== Effect of 10-day T-antigen knockdown on the proteome of human WaGa Merkel cell carcinoma cells [1-282 of 565] ==

Merkel cell polyomavirus truncated large T antigen inactivates Rb, and together with small T antigen sustains proliferation of virus-positive Merkel cell carcinoma. WaGa cells with shRNA knockdown of the shared T-antigen region for 10 days were compared with control WaGa cells.

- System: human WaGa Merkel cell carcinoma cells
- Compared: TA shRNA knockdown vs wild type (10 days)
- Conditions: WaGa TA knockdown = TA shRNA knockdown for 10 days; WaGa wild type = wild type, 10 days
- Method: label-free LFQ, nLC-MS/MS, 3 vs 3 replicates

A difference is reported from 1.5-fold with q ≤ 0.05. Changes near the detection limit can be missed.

Of 3743 proteins tested, 270 were higher and 295 lower in “WaGa TA knockdown” than in “WaGa wild type”.

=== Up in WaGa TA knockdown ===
symbol	description	fold	q
GPX2	Glutathione peroxidase 2	11×	2e-05
MVP	Major vault protein	9.3×	1e-05
NDRG1	Protein NDRG1	4.9×	0.001
APOE	Apolipoprotein E	4.7×	0.0003
FSD1L	FSD1-like protein	4.5×	4e-05
TMEM201	Transmembrane protein 201	4.5×	8e-05
IGFBP5	Insulin-like growth factor-binding protein 5	3.9×	0.0005
RASA4/RASA4B	Ras GTPase-activating protein 4	3.6×	0.0005
ZNF148	Zinc finger protein 148	3.6×	0.004
GPX1	Glutathione peroxidase 1	3.5×	0.0003
TM7SF2	Delta(14)-sterol reductase TM7SF2	3.5×	0.0001
RUNDC3A	RUN domain-containing protein 3A	3.5×	0.0005
CORO2B	Coronin-2B	3.3×	0.004
PLEC	Plectin	3.2×	6e-05
CELF3	CUGBP Elav-like family member 3	3.1×	0.001
TAC3	Tachykinin-3	3.1×	4e-05
HLA-C	HLA class I histocompatibility antigen, C alpha chain	3×	0.005
SPHK2	Sphingosine kinase 2	3×	0.002
MB	Myoglobin	3×	0.0002
ENGASE	Cytosolic endo-beta-N-acetylglucosaminidase	3×	0.0005
SELENBP1	Methanethiol oxidase	2.9×	0.001
SLC8A2	Sodium/calcium exchanger 2	2.9×	0.03
DYSF	Dysferlin	2.8×	0.0001
PTGR2	Prostaglandin reductase 2	2.6×	0.005
CYB5R1	NADH-cytochrome b5 reductase 1	2.6×	6e-05
ATP2B2	Plasma membrane calcium-transporting ATPase 2	2.6×	0.001
MED12	Mediator of RNA polymerase II transcription subunit 12	2.6×	0.04
ALAD	Delta-aminolevulinic acid dehydratase	2.6×	0.0007
POP4	Ribonuclease P protein subunit p29	2.4×	0.02
PPID	Peptidyl-prolyl cis-trans isomerase D	2.4×	0.03
DCAF5	DDB1- and CUL4-associated factor 5	2.3×	0.03
TOM1	Target of Myb1 membrane trafficking protein	2.3×	0.0009
UBXN6	UBX domain-containing protein 6	2.3×	0.008
MORF4L1	Mortality factor 4-like protein 1	2.3×	0.009
PCBP4	Poly(rC)-binding protein 4	2.3×	0.001
MYEF2	Myelin expression factor 2	2.3×	0.0003
PTPN9	Tyrosine-protein phosphatase non-receptor type 9	2.3×	0.02
RPP38	Ribonuclease P protein subunit p38	2.3×	0.001
NLRX1	NLR family member X1	2.3×	0.004
HSPA12A	Heat shock 70 kDa protein 12A	2.3×	0.006
ACP2	Lysosomal acid phosphatase	2.3×	0.0007
CDC34	Ubiquitin-conjugating enzyme E2 R1	2.2×	0.003
PCOLCE2	Procollagen C-endopeptidase enhancer 2	2.2×	0.005
PPIH	Peptidyl-prolyl cis-trans isomerase H	2.2×	0.007
MPG	DNA-3-methyladenine glycosylase	2.2×	0.005
PADI2	Protein-arginine deiminase type-2	2.2×	0.0008
NOVA2	RNA-binding protein Nova-2	2.2×	0.001
NCBP3	Nuclear cap-binding protein subunit 3	2.2×	0.001
ACSF3	Malonate--CoA ligase ACSF3, mitochondrial	2.2×	0.0005
ABHD17B	Alpha/beta hydrolase domain-containing protein 17B	2.2×	0.002
MACROH2A1	Core histone macro-H2A.1	2.1×	0.0007
HPCAL1	Hippocalcin-like protein 1	2.1×	0.0009
H1-0	Histone H1.0	2.1×	0.0005
MYT1	Myelin transcription factor 1	2.1×	0.005
MAN2B1	Lysosomal alpha-mannosidase	2.1×	0.004
ACADSB	Short/branched chain specific acyl-CoA dehydrogenase, mitochondrial	2.1×	0.004
RPF2	Ribosome production factor 2 homolog	2.1×	0.03
IDH3G	Isocitrate dehydrogenase [NAD] subunit gamma, mitochondrial	2.1×	0.003
RBM12B	RNA-binding protein 12B	2.1×	0.006
GSE1	Genetic suppressor element 1	2.1×	0.006
PLBD2	Putative phospholipase B-like 2	2.1×	0.001
INPP1	Inositol polyphosphate 1-phosphatase	2.1×	0.04
LETMD1	LETM1 domain-containing protein 1	2.1×	0.005
IVD	Isovaleryl-CoA dehydrogenase, mitochondrial	2×	0.008
TAMM41	Phosphatidate cytidylyltransferase, mitochondrial	2×	0.002
MAGEA9	Melanoma-associated antigen 9	2×	0.009
SNAP91	Clathrin coat assembly protein AP180	2×	0.03
GSTK1	Glutathione S-transferase kappa 1	2×	0.001
LYSMD2	LysM and putative peptidoglycan-binding domain-containing protein 2	2×	0.006
HMOX1	Heme oxygenase 1	2×	0.01
SYTL1	Synaptotagmin-like protein 1	2×	0.03
PELP1	Proline-, glutamic acid- and leucine-rich protein 1	2×	0.0005
CRBN	Protein cereblon	2×	0.02
PCBD1	Pterin-4-alpha-carbinolamine dehydratase	2×	0.0007
SRM	Spermidine synthase	2×	0.0002
NEDD8	Ubiquitin-like protein NEDD8	2×	0.02
CHGA	Chromogranin-A	2×	0.02
DBT	Lipoamide acyltransferase component of branched-chain alpha-keto acid dehydrogenase complex, mitochondrial	2×	0.007
GUK1	Guanylate kinase	2×	0.002
ACOT13	Acyl-coenzyme A thioesterase 13	2×	0.04
INTS9	Integrator complex subunit 9	2×	0.008
UTP20	Small subunit processome component 20 homolog	1.9×	0.007
INPPL1	Phosphatidylinositol 3,4,5-trisphosphate 5-phosphatase 2	1.9×	0.004
HDHD3	Haloacid dehalogenase-like hydrolase domain-containing protein 3	1.9×	0.005
TEX10	Testis-expressed protein 10	1.9×	0.005
SLC7A4	Cationic amino acid transporter 4	1.9×	0.003
AK4	Adenylate kinase 4, mitochondrial	1.9×	0.0005
FAM120B	Constitutive coactivator of peroxisome proliferator-activated receptor gamma	1.9×	0.001
RTCA	RNA 3'-terminal phosphate cyclase	1.9×	0.003
CADPS	Calcium-dependent secretion activator 1	1.9×	0.0002
HSPB1	Heat shock protein beta-1	1.9×	0.005
SPR	Sepiapterin reductase	1.9×	0.004
NME3	Nucleoside diphosphate kinase 3	1.9×	0.005
PPT1	Palmitoyl-protein thioesterase 1	1.9×	0.001
NUDT16L1	Tudor-interacting repair regulator protein	1.9×	0.002
ACSL6	Long-chain-fatty-acid--CoA ligase 6	1.9×	0.02
MACROH2A2	Core histone macro-H2A.2	1.9×	0.005
ATP6AP1	V-type proton ATPase subunit S1	1.9×	0.007
PREP	Prolyl endopeptidase	1.9×	0.0007
GPX4	Phospholipid hydroperoxide glutathione peroxidase GPX4	1.9×	0.007
SPTBN2	Spectrin beta chain, non-erythrocytic 2	1.9×	0.0004
LIPA	Lysosomal acid lipase/cholesteryl ester hydrolase	1.9×	0.01
GNAO1	Guanine nucleotide-binding protein G(o) subunit alpha	1.9×	0.0002
GSTM2	Glutathione S-transferase Mu 2	1.9×	0.003
NUDT19	Acyl-coenzyme A diphosphatase NUDT19	1.9×	0.005
RASAL1	RasGAP-activating-like protein 1	1.9×	0.03
SUGP2	SURP and G-patch domain-containing protein 2	1.9×	0.0007
CPNE1	Copine-1	1.8×	0.005
SPNS1	Protein spinster homolog 1	1.8×	0.004
ACAA1	3-ketoacyl-CoA thiolase, peroxisomal	1.8×	0.003
LGALS3BP	Galectin-3-binding protein	1.8×	0.002
TOLLIP	Toll-interacting protein	1.8×	0.002
GALNS	N-acetylgalactosamine-6-sulfatase	1.8×	0.01
MPI	Mannose-6-phosphate isomerase	1.8×	0.005
TMEM106B	Transmembrane protein 106B	1.8×	0.03
TPP1	Tripeptidyl-peptidase 1	1.8×	0.0008
RAB3D	Ras-related protein Rab-3D	1.8×	0.002
CMAS	N-acylneuraminate cytidylyltransferase	1.8×	0.0006
IGFBP2	Insulin-like growth factor-binding protein 2	1.8×	0.004
TTC39A	Tetratricopeptide repeat protein 39A	1.8×	0.01
PALM	Paralemmin-1	1.8×	0.01
COA6	Cytochrome c oxidase assembly factor 6 homolog	1.8×	0.02
LAS1L	Ribosomal biogenesis protein LAS1L	1.8×	0.001
SLC25A22	Mitochondrial glutamate carrier 1	1.8×	0.0009
PKN2	Serine/threonine-protein kinase N2	1.8×	0.003
ATP2B4	Plasma membrane calcium-transporting ATPase 4	1.8×	0.0009
ZNF512	Zinc finger protein 512	1.8×	0.01
GDPD1	Lysophospholipase D GDPD1	1.8×	0.002
S100A14	Protein S100-A14	1.8×	0.008
UTP14A	U3 small nucleolar RNA-associated protein 14 homolog A	1.8×	0.01
ADI1	Acireductone dioxygenase	1.8×	0.005
APRT	Adenine phosphoribosyltransferase	1.8×	0.003
INTS4	Integrator complex subunit 4	1.7×	0.009
WDR13	WD repeat-containing protein 13	1.7×	0.05
PKP3	Plakophilin-3	1.7×	0.002
SLC25A13	Electrogenic aspartate/glutamate antiporter SLC25A13, mitochondrial	1.7×	0.003
DNAJC11	DnaJ homolog subfamily C member 11	1.7×	0.001
MBD1	Methyl-CpG-binding domain protein 1	1.7×	0.01
SNRPE	Small nuclear ribonucleoprotein E	1.7×	0.003
NOL9	Polynucleotide 5'-hydroxyl-kinase NOL9	1.7×	0.001
IGF2BP3	Insulin-like growth factor 2 mRNA-binding protein 3	1.7×	0.002

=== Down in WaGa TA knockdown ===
gene name	name	fold	q
AVIL	Advillin	120×	1e-07
NCAPD2	Condensin complex subunit 1	16×	2e-05
CDK1	Cyclin-dependent kinase 1	7.4×	0.001
LIG1	DNA ligase 1	6.8×	5e-05
GLS	Glutaminase kidney isoform, mitochondrial	6.5×	0.0004
NCAPG2	Condensin-2 complex subunit G2	5.6×	0.0002
SMC2	Structural maintenance of chromosomes protein 2	5.3×	6e-05
NCAPG	Condensin complex subunit 3	5.2×	0.0001
POGLUT3	Protein O-glucosyltransferase 3	5.1×	0.0005
SHMT1	Serine hydroxymethyltransferase, cytosolic	5×	0.0007
DUT	Deoxyuridine 5'-triphosphate nucleotidohydrolase, mitochondrial	4.8×	1e-05
RELL1	RELT-like protein 1	4.7×	0.005
SMC4	Structural maintenance of chromosomes protein 4	4.7×	0.0005
PRIM2	DNA primase large subunit	4.4×	0.0002
KPNA2	Importin subunit alpha-1	4.4×	0.001
NCAPD3	Condensin-2 complex subunit D3	4.3×	0.003
WDHD1	WD repeat and HMG-box DNA-binding protein 1	4.2×	0.0001
PCNA	Proliferating cell nuclear antigen	3.9×	3e-05
RRM1	Ribonucleoside-diphosphate reductase large subunit	3.8×	1e-05
JPT1	Jupiter microtubule associated homolog 1	3.7×	0.003
IPO7	Importin-7	3.7×	6e-05
UHRF1	E3 ubiquitin-protein ligase UHRF1	3.3×	0.003
DIAPH1	Protein diaphanous homolog 1	3.3×	0.002
CNN3	Calponin-3	3.2×	0.003
LGALS3	Galectin-3	3.2×	0.003
ITPR3	Inositol 1,4,5-trisphosphate-gated calcium channel ITPR3	3.2×	0.001
SLC38A2	Sodium-coupled neutral amino acid symporter 2	3.2×	0.0007
ACO1	Cytoplasmic aconitate hydratase	3.1×	0.001
MMUT	Methylmalonyl-CoA mutase, mitochondrial	3.1×	0.001
SFN	14-3-3 protein sigma	3.1×	0.0001
NT5DC1	5'-nucleotidase domain-containing protein 1	3.1×	0.0005
TUBB8/TUBB8B	Tubulin beta-8 chain	3.1×	0.007
STMN1	Stathmin	2.9×	5e-05
MAZ	Myc-associated zinc finger protein	2.8×	0.04
TJP2	Tight junction protein 2	2.8×	0.0001
RAB23	Ras-related protein Rab-23	2.8×	0.0006
TBRG4	FAST kinase domain-containing protein 4	2.8×	0.0008
CRIP1	Cysteine-rich protein 1	2.8×	0.02
RFC3	Replication factor C subunit 3	2.7×	0.006
PAWR	PRKC apoptosis WT1 regulator protein	2.7×	0.006
GABARAPL2	Gamma-aminobutyric acid receptor-associated protein-like 2	2.7×	0.002
SEPTIN9	Septin-9	2.6×	0.01
LAMB1	Laminin subunit beta-1	2.6×	0.0007
MTHFD2	Bifunctional methylenetetrahydrofolate dehydrogenase/cyclohydrolase, mitochondrial	2.6×	0.0003
BAZ1A	Bromodomain adjacent to zinc finger domain protein 1A	2.6×	0.006
GLRX5	Glutaredoxin-related protein 5, mitochondrial	2.5×	0.0007
RFC5	Replication factor C subunit 5	2.5×	0.0004
IGSF8	Immunoglobulin superfamily member 8	2.5×	0.006
FLNA	Filamin-A	2.5×	0.0005
DCTPP1	dCTP pyrophosphatase 1	2.5×	0.0007
CRABP1	Cellular retinoic acid-binding protein 1	2.5×	0.0002
FANCI	Fanconi anemia group I protein	2.4×	0.01
SLC25A40	Mitochondrial glutathione transporter SLC25A40	2.4×	0.002
EDIL3	EGF-like repeat and discoidin I-like domain-containing protein 3	2.4×	0.005
GOLIM4	Golgi integral membrane protein 4	2.4×	0.02
GPT2	Alanine aminotransferase 2	2.4×	0.001
POLD1	DNA polymerase delta catalytic subunit	2.4×	0.0006
PLCG1	1-phosphatidylinositol 4,5-bisphosphate phosphodiesterase gamma-1	2.4×	0.0006
DNMT1	DNA (cytosine-5)-methyltransferase 1	2.4×	0.0001
RFC4	Replication factor C subunit 4	2.4×	0.0003
POLA1	DNA polymerase alpha catalytic subunit	2.3×	0.03
RTN3	Reticulon-3	2.3×	0.007
GFPT1	Glutamine--fructose-6-phosphate aminotransferase [isomerizing] 1	2.3×	0.0001
PHF6	PHD finger protein 6	2.3×	0.01
CAD	Multifunctional protein CAD	2.3×	0.0004
HAT1	Histone acetyltransferase type B catalytic subunit	2.3×	0.0003
DDAH2	Putative hydrolase DDAH2	2.3×	0.0008
RFC1	Replication factor C subunit 1	2.3×	0.001
PPM1E	Protein phosphatase 1E	2.3×	0.004
PLOD3	Multifunctional procollagen lysine hydroxylase and glycosyltransferase LH3	2.3×	0.0006
TBCD	Tubulin-specific chaperone D	2.3×	0.0002
CHCHD2/CHCHD2P9	Coiled-coil-helix-coiled-coil-helix domain-containing protein 2	2.3×	0.01
NR2C2AP	Nuclear receptor 2C2-associated protein	2.2×	0.002
DPYSL2	Dihydropyrimidinase-related protein 2	2.2×	0.0004
MTHFD1	C-1-tetrahydrofolate synthase, cytoplasmic	2.2×	3e-05
PDLIM1	PDZ and LIM domain protein 1	2.2×	0.002
POLD2	DNA polymerase delta subunit 2	2.2×	0.007
RIF1	Telomere-associated protein RIF1	2.2×	0.0004
LARP4	La-related protein 4	2.2×	0.02
PRPSAP1	Phosphoribosyl pyrophosphate synthase-associated protein 1	2.1×	0.007
RBBP7	Histone-binding protein RBBP7	2.1×	0.02
RBP7	Retinoid-binding protein 7	2.1×	0.002
VGF	Neurosecretory protein VGF	2.1×	0.02
DDB2	DNA damage-binding protein 2	2.1×	0.0007
CARHSP1	Calcium-regulated heat-stable protein 1	2.1×	0.02
FSCN1	Fascin	2.1×	9e-05
SLIRP	SRA stem-loop-interacting RNA-binding protein, mitochondrial	2.1×	0.0008
CDK2	Cyclin-dependent kinase 2	2.1×	0.0005
MSMO1	Methylsterol monooxygenase 1	2.1×	0.03
PPIF	Peptidyl-prolyl cis-trans isomerase F, mitochondrial	2.1×	0.01
PPAT	Amidophosphoribosyltransferase	2.1×	0.002
PRDX4	Peroxiredoxin-4	2.1×	0.0001
MCM2	DNA replication licensing factor MCM2	2.1×	6e-05
CACYBP	Calcyclin-binding protein	2.1×	0.0009
PSAT1	Phosphoserine aminotransferase	2.1×	0.0001
FASN	Fatty acid synthase	2.1×	0.0001
NAP1L1	Nucleosome assembly protein 1-like 1	2×	0.0002
CYB5B	Cytochrome b5 type B	2×	0.02
MCM6	DNA replication licensing factor MCM6	2×	6e-05
EIF2A	Eukaryotic translation initiation factor 2A	2×	0.001
OAS3	2'-5'-oligoadenylate synthase 3	2×	0.005
COCH	Cochlin	2×	0.007
PRPS2	Ribose-phosphate pyrophosphokinase 2	2×	0.0004
LYRM7	Complex III assembly factor LYRM7	2×	0.01
SLC1A4	Neutral amino acid transporter A	2×	0.0008
PM20D2	Xaa-Arg dipeptidase	2×	0.01
OGFOD1	Prolyl 3-hydroxylase OGFOD1	2×	0.004
RFC2	Replication factor C subunit 2	2×	0.0005
TPM4	Tropomyosin alpha-4 chain	2×	0.001
SMARCAD1	SWI/SNF-related matrix-associated actin-dependent regulator of chromatin subfamily A containing DEAD/H box 1	2×	0.003
ACAT2	Acetyl-CoA acetyltransferase, cytosolic	2×	0.0001
NUCB2	Nucleobindin-2	2×	0.0005
CPNE3	Copine-3	2×	0.0002
FABP5	Fatty acid-binding protein 5	2×	0.003
TUBG1/TUBG2	Tubulin gamma-1 chain	2×	0.003
MCM4	DNA replication licensing factor MCM4	2×	6e-05
MCM3	DNA replication licensing factor MCM3	1.9×	6e-05
PKP2	Plakophilin-2	1.9×	0.004
MYH9	Myosin-9	1.9×	0.0001
SEPTIN11	Septin-11	1.9×	0.003
CTPS1	CTP synthase 1	1.9×	0.0001
ME2	NAD-dependent malic enzyme, mitochondrial	1.9×	0.0001
UBR7	Putative E3 ubiquitin-protein ligase UBR7	1.9×	0.004
IQGAP1	Ras GTPase-activating-like protein IQGAP1	1.9×	0.0001
MCM5	DNA replication licensing factor MCM5	1.9×	0.0001
ACP3	Prostatic acid phosphatase	1.9×	0.01
SPTLC2	Serine palmitoyltransferase 2	1.9×	0.006
NDUFAF2	NADH dehydrogenase [ubiquinone] 1 alpha subcomplex assembly factor 2	1.9×	0.003
SYNE2	Nesprin-2	1.9×	0.0001
GLRX3	Glutaredoxin-3	1.9×	0.0009
ACTN1	Alpha-actinin-1	1.9×	0.0001
GART	Trifunctional purine biosynthetic protein adenosine-3	1.9×	0.0008
SEC63	Translocation protein SEC63 homolog	1.9×	0.0001
AKAP1	A-kinase anchor protein 1, mitochondrial	1.9×	0.008
ISYNA1	Inositol-3-phosphate synthase 1	1.9×	0.02
HMGB2	High mobility group protein B2	1.9×	0.009
NASP	Nuclear autoantigenic sperm protein	1.9×	0.0007
SLC30A7	Zinc transporter 7	1.9×	0.04
ARG2	Arginase-2, mitochondrial	1.9×	0.0007
P4HB	Protein disulfide-isomerase	1.9×	0.0001
DPM3	Dolichol-phosphate mannosyltransferase subunit 3	1.9×	0.02

Proteins of DNA replication and mitosis, including condensin subunits, CDK1, PCNA, MCM2, MCM5, POLA1 and DNA primase, decline, consistent with restored Rb control. Glutathione peroxidases GPX2 and GPX1, major vault protein and HLA-C rise, and advillin shows the steepest drop.